Title: GTPBP10 – Uncharacterized protein in Gallus gallus [E1BTU3]

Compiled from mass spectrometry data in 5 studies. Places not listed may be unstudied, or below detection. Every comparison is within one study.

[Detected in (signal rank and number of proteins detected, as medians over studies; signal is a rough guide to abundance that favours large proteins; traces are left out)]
chondrogenic micromass culture — no. 780 of 5900 (1 study)
DT40 cells — no. 1500 of 5100 (2 studies, 680 to 2300)
midbrain — no. 2700 of 5800 (1 study)

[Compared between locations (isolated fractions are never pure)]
Gallus gallus embryo cells | migrasomes (trypsin) vs cell body | 2.2-fold higher (n=2)